== GET3, Rhodotorula toruloides ==

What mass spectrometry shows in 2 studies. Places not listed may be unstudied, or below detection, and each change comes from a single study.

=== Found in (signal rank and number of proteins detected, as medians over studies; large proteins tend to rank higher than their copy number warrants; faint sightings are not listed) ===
- cultured cells: rank 650 of 2600 (2 studies, 610 to 700)

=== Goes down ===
- 120 h stationary phase vs 48 h exponential phase, in Rhodotorula toruloides cells grown on xylose in batch bioreactors: 1.8× (n=3)
- 168 h late stationary phase vs 48 h exponential phase, in Rhodotorula toruloides cells grown on xylose in batch bioreactors: 1.8× (n=3)